Flavobacterium johnsoniae secDF Multifunctional fusion protein

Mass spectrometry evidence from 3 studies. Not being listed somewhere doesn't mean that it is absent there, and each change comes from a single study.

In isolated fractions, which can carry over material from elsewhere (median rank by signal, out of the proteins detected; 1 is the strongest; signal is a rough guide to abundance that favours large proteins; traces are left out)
- cultured cells, membranes	rank 36 of 1700 (2 studies, 24 to 47)
- cultured cells, soluble fraction	rank 76 of 2400 (1 study)
- cultured cells, culture medium	rank 130 of 1200 (1 study)
- cultured cells, outer membrane	rank 170 of 1800 (1 study)